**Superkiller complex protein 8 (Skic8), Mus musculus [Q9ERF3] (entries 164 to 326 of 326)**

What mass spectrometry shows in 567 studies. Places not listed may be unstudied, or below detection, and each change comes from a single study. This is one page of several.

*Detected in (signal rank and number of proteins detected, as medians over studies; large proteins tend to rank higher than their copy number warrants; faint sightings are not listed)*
  liver-recruited macrophages  rank 2000 of 4600 (1 study)
  full-grown oocytes  rank 1600 of 3200 (2 studies, 1100 to 2100)
  bone marrow-derived dendritic cells  rank 1600 of 3200 (1 study)
  nucleus pulposus  rank 1900 of 4300 (1 study)
  late 1-cell embryo  rank 2100 of 5200 (2 studies, 1800 to 2400)
  bone marrow-derived macrophages (Mus musculus with Mycobacterium avium)  rank 1300 of 2100 (1 study)
  retina  rank 2000 of 4600 (8 studies, middle half 1500 to 2400)
  dorsal root ganglion  rank 2500 of 7600 (2 studies, 2200 to 2800)
  splenic red pulp macrophages  rank 2300 of 6400 (1 study)
  naive CD8+ T cells  rank 2000 of 4700 (2 studies, 1900 to 2100)
  liver  rank 2100 of 5200 (66 studies, middle half 1800 to 2700)
  olfactory bulb  rank 2000 of 4800 (2 studies, 1400 to 2700)
  cancer-associated fibroblasts  rank 2200 of 5500 (1 study)
  blood myeloid cells  rank 2300 of 6000 (1 study)
  late 2-cell embryo  rank 2200 of 5200 (2 studies, 2000 to 2300)
  Hoxb8-derived macrophages  rank 2100 of 5100 (2 studies, 1900 to 2400)
  astrocytes  rank 2500 of 6800 (2 studies, 2100 to 2900)
  cerebellum  rank 2300 of 5700 (8 studies, middle half 1900 to 3100)
  colon  rank 2000 of 4400 (8 studies, middle half 1800 to 2200)
  kidney tubules  rank 2400 of 6100 (2 studies, 2300 to 2400)
  bone marrow neutrophils  rank 2000 of 4000 (3 studies, 1800 to 2300)
  embryonic cerebral cortex  rank 2500 of 6200 (2 studies, 2000 to 2900)
  prostate  rank 1700 of 3100 (2 studies, 1600 to 1800)
  sciatic nerve  rank 2000 of 3900 (4 studies, 1200 to 3000)
  bone marrow-derived macrophages  rank 2500 of 6100 (9 studies, middle half 1500 to 2600)
  heart left ventricle  rank 2300 of 5000 (3 studies, 1900 to 2600)
  CT26 cells  rank 1500 of 2100 (1 study)
  preosteoclasts  rank 2400 of 5600 (1 study)
  cortical astrocytes  rank 2600 of 6500 (1 study)
  reprogrammed hepatocytes  rank 2000 of 3800 (1 study)
  brain endothelial cells  rank 2400 of 5500 (3 studies, 1700 to 2600)
  liver sinusoidal endothelial cells  rank 2600 of 6500 (1 study)
  brown adipose tissue  rank 2200 of 4700 (7 studies, 1700 to 3000)
  forepaw  rank 1900 of 3500 (1 study)
  kidney  rank 2500 of 5800 (18 studies, middle half 2300 to 2500)
  skeletal muscle  rank 2200 of 4600 (5 studies, 1400 to 2600)
  alveolar macrophages  rank 2000 of 4000 (1 study)
  KPK cells  rank 2000 of 3700 (1 study)
  colon epithelial cells  rank 2500 of 5800 (4 studies, 1600 to 3700)
  quadriceps muscle  rank 2200 of 4700 (2 studies, 2100 to 2400)
  aorta  rank 2300 of 4800 (1 study)
  jejunum  rank 2400 of 5400 (3 studies, 1500 to 2500)
  cardiac outflow tract  rank 2600 of 6200 (1 study)
  spinal cord stem cell cultures  rank 2300 of 4900 (1 study)
  small intestine  rank 2600 of 6000 (2 studies, 2200 to 3000)
  bone marrow-derived dendritic cells (Mus musculus with Murine coronavirus)  rank 1700 of 2600 (1 study)
  subcutaneous white adipose tissue  rank 2600 of 6100 (3 studies, 2300 to 2700)
  intestinal epithelial cells  rank 2900 of 7300 (1 study)
  dentate gyrus granule cell layer  rank 2100 of 3700 (1 study)
  gonadal adipose tissue  rank 2700 of 6400 (1 study)
  brain  rank 2600 of 5900 (31 studies, middle half 2400 to 3200)
  large intestine  rank 2900 of 7300 (1 study)
  primary neurons  rank 3300 of 9200 (1 study)
  hypothalamus  rank 2700 of 6200 (6 studies, 2000 to 3600)
  3T3-L1 adipocytes  rank 1900 of 3000 (1 study)
  nucleus accumbens  rank 2600 of 5400 (1 study)
  rectus femoris muscle  rank 1800 of 2700 (1 study)
  muscle  rank 2100 of 3500 (1 study)
  mast cells  rank 2900 of 6600 (1 study)
  Hoxb8-FL cells  rank 1800 of 2600 (1 study)
  thalamus  rank 3300 of 8800 (1 study)
  fetal liver HSPCs  rank 2000 of 3300 (1 study)
  heart  rank 2500 of 4700 (14 studies, middle half 2000 to 2900)
  MH22a cells  rank 2800 of 6300 (1 study)
  liver endothelial cells  rank 2300 of 4100 (1 study)
  gastric epithelial cells  rank 2400 of 4400 (1 study)
  cardiomyocytes  rank 2800 of 5800 (2 studies, 2400 to 3100)
  lymph node fibroblastic reticular cells  rank 1900 of 2800 (1 study)
  Y1 cells  rank 2100 of 3400 (1 study)
  peritoneal exudate cells  rank 2500 of 4700 (1 study)
  cecum  rank 2400 of 4200 (1 study)
  soleus muscle  rank 2600 of 4800 (5 studies, 1900 to 3400)
  colon (Mus musculus with Citrobacter rodentium)  rank 2600 of 4700 (1 study)
  right atrium  rank 2800 of 5500 (1 study)
  hippocampal neurons  rank 3200 of 7300 (2 studies, 2300 to 4100)
  lung neutrophils  rank 2400 of 4000 (2 studies, 2200 to 2600)
  lung adenocarcinoma cells  rank 2800 of 5500 (1 study)
  glomerular endothelial cells  rank 2400 of 4000 (1 study)
  mini-oocytes  rank 3000 of 6000 (1 study)
  osteoclasts  rank 2300 of 3400 (1 study)
  blood basophils  rank 2400 of 3700 (1 study)
  hippocampus  rank 2800 of 5100 (24 studies, middle half 2500 to 3300)
  adipose tissue  rank 3200 of 6500 (1 study)
  left atrium  rank 2900 of 5500 (1 study)
  KP-1 cells  rank 2400 of 3600 (1 study)
  corpus callosum  rank 2800 of 5100 (2 studies, 2800 to 2900)
  primary hepatocytes  rank 2800 of 4900 (2 studies, 2700 to 2900)
  cortical neurons  rank 3100 of 6000 (5 studies, 1900 to 5600)
  proximal colon  rank 3100 of 5900 (1 study)
  prefrontal cortex  rank 3000 of 5700 (2 studies, 2800 to 3200)
  striatum  rank 3100 of 5800 (6 studies, 1100 to 4900)
  alveolar type 2 cells  rank 2500 of 3700 (1 study)
  cortico-hippocampal neurons  rank 2500 of 3800 (1 study)
  GT1-7 cells  rank 2500 of 3700 (1 study)
  gonadal white adipocytes  rank 3600 of 7600 (1 study)
  right ventricle  rank 3000 of 5100 (1 study)
  hepatocytes  rank 3400 of 6600 (3 studies, 2000 to 3600)
  distal colon  rank 3200 of 6000 (1 study)
  activated CD4+ T cells  rank 2900 of 4600 (2 studies, 2600 to 3200)
  ileum  rank 3300 of 6100 (1 study)
  glomerulus  rank 2800 of 4200 (3 studies, 1700 to 3700)
  cortex  rank 3200 of 5400 (2 studies, 2500 to 4000)
  peritoneal mast cells  rank 3000 of 4700 (1 study)
  left ventricle  rank 3200 of 5100 (2 studies, 3000 to 3500)
  cerebral cortex  rank 3700 of 6800 (7 studies, 1500 to 4800)
  hepatoma cells  rank 4400 of 8600 (1 study)
  E0771 cells  rank 3600 of 6000 (1 study)

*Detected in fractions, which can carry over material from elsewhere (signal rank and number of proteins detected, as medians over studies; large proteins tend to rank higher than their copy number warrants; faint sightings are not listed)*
  liver, nucleus  rank 310 of 2800 (1 study)
  brain, nucleus  rank 330 of 3100 (1 study)
  mesothelial cells, cytosol  rank 410 of 4200 (1 study)
  brain, pericentric heterochromatin  rank 400 of 2800 (1 study)
  kidney, nuclear extract  rank 840 of 7200 (1 study)
  liver, pericentric heterochromatin  rank 470 of 2100 (1 study)
  neocortex, polysomes  rank 470 of 2000 (1 study)
  embryonic stem cells, nucleus  rank 740 of 4200 (3 studies, 420 to 1500)
  embryonic stem cells, nuclear extract  rank 710 of 3800 (1 study)
  C2C12 cells, nucleus  rank 920 of 5800 (1 study)
  small intestinal epithelial cells, cytosol  rank 970 of 4900 (1 study)
  liver, nuclear extract  rank 1100 of 6500 (1 study)
  neocortex, 80S ribosomes  rank 660 of 2200 (1 study)
  stem cells, chromatin  rank 990 of 4300 (1 study)
  lung, nuclear extract  rank 1300 of 7400 (1 study)
  brain microvessels, microvascular fragments  rank 1500 of 9100 (1 study)
  embryonic stem cells, cytosol  rank 960 of 3300 (1 study)
  embryonic stem cells, chromatin  rank 1300 of 6100 (2 studies, 1200 to 1500)
  mesothelial cells, membranes  rank 1400 of 6000 (1 study)
  bone marrow, cytoplasm  rank 1500 of 7300 (1 study)
  C2C12 cells, cytoplasm  rank 1700 of 6900 (1 study)
  cerebral cortex, cytosol  rank 2200 of 8200 (1 study)
  hippocampus, cytosol  rank 2200 of 7800 (1 study)
  bone marrow, membranes  rank 2500 of 8900 (1 study)

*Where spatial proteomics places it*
  nucleus  liver

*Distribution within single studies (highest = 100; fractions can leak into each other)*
  liver 100, kidney 48, brain 34
  thymus 100, spleen 81, lung 45
  BV-2 cells 100, microglia 55, cultured microglia 30
  fractions of neural stem cells: nucleus 100, cytosol 70, whole 45
  fractions of 4T1 cells: 2800 g pellet 100, large extracellular vesicles 57, small extracellular vesicles 51, blebbisomes 17, down to motile vesicles 10

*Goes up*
  trametinib plus nintedanib (3 days) vs untreated, in secreted proteins in concentrated culture supernatant of mouse 9091 pancreatic cancer cells: 1.7x (n=3)
  trametinib plus nintedanib (7 days) vs untreated, in secreted proteins in concentrated culture supernatant of mouse 9091 pancreatic cancer cells: 1.5x (n=3)
  high-fat diet vs normal chow diet, in aorta arch of adult male Ldlr-/- mice: 2.3x (n=5)
  LPS + IL-4 stimulation vs naive, in primary B cells from mouse lymph nodes, activated in culture: 1.9x (n=3)
  ZNG1 mutant vs wild type, both with Beng50, in cultured mouse cells with mutant ZNG1 vs cultured mouse cells with wild-type ZNG1: 1.5x (n=4)
  heterozygous Chchd10 mutant knock-in vs wild type, in heart tissue of mice: 1.8x (n=4)
  high-fat diet-induced obesity vs chow-fed control, in inguinal white adipose tissue of adult male C57BL/6J mice: 2.5x (n=5)
  hepatocyte-specific Atg7 knockout vs control, in cytoplasmic fraction of livers from 3-month-old C57BL/6 mice: 1.5x

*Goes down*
  4 weeks high-fat diet then 4 weeks chow vs 8 weeks regular chow, in epididymal visceral white adipose tissue of mice: 2.6x (n=5)
  tirapazamine-resistant subline (kept in 5 µM tirapazamine) vs parental line, in mouse MH22a hepatoma cells: 1.3x (n=3)

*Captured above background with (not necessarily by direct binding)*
  anti-TPR IP vs control rabbit serum IP, in immunoprecipitates from wild-type E16.5 foetal testes of mice: quantified only in TPR IP (n=3)

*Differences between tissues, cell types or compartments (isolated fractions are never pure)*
  MoVes vs small EVs, in extracellular vesicles from mouse 4T1 breast cancer cells: 4.4x lower (n=3)
  MoVes vs large EVs, in extracellular vesicles from mouse 4T1 breast cancer cells: 6.3x lower (n=3)
  brain capillary fraction vs whole brain lysate, in Mus musculus: 1.5x higher (n=4)
  dentate gyrus granule cells vs CA pyramidal cells, in Mus musculus: 2.1x higher (n=2)
  kidney vs liver, ZT4, in Mus musculus nuclear extract: 1.5x higher (n=3)
  liver vs brain, in Mus musculus: 2.9x higher (n=2)
  liver vs brain, in Mus musculus: 1.5x higher (n=2)
  lung vs liver, ZT7, in Mus musculus nuclear extract: 1.8x lower (n=3)
  nucleus vs whole cell input, in mouse neural stem cells: 2.2x higher (n=4)
  outer nuclear layer vs photoreceptor segments, in control mice, in Mus musculus: 3.9x higher (n=6)
  TIS vs parental cell lysate, in Mus musculus T-cell blasts: 8.2x lower (n=3)
  exosomes vs parental cell lysate, in Mus musculus T-cell blasts: 3.7x lower (n=3)
  TIS vs parental cell lysate, in Mus musculus T-cell blasts: 4.4x lower (n=3)
  exosomes vs parental cell lysate, in Mus musculus T-cell blasts: 2.5x lower (n=3)
  tendon vs muscle-tendon junction, in soleus muscle of mice, dissected into parts: 3.1x higher (n=4)